Title: Bromodomain-containing protein 9 (Brd9) in Rattus norvegicus

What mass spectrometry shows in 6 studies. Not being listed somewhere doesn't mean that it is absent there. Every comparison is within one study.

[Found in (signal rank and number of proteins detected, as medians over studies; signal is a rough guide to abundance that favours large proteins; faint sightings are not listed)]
  cardiomyocytes | #2300 of 4700 (2 studies, 1200 to 3400)
  INS-1E cells | #4800 of 10000 (1 study)
  bone marrow mesenchymal stromal cells | #4300 of 7300 (1 study)
  heart primordium | #4500 of 7200 (1 study)

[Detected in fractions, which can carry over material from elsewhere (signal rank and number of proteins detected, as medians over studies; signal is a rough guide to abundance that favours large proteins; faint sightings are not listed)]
  INS-1E cells, nucleus | #2200 of 9300 (1 study)

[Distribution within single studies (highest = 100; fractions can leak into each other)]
  tumor cell spheroids 100, microvascular fragment spheroids 38, angiotumoroids 35
  fractions of INS-1E cells: nucleus 100, membranes 35, cytoplasm 27, whole 23

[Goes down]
  angiotumoroid (tumor cells plus microvascular fragments) vs tumor cell spheroid [angiotumoroids of primary rat breast tumor cells co-cultured with adipose-derived microvascular fragments in low-attachment culture vs spheroids of primary rat breast tumor cells grown in low-attachment culture]: 2.5× (n=4)

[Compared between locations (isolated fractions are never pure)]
  nucleus vs total lysate [Rattus norvegicus INS-1E cells]: 3.8× higher (n=3)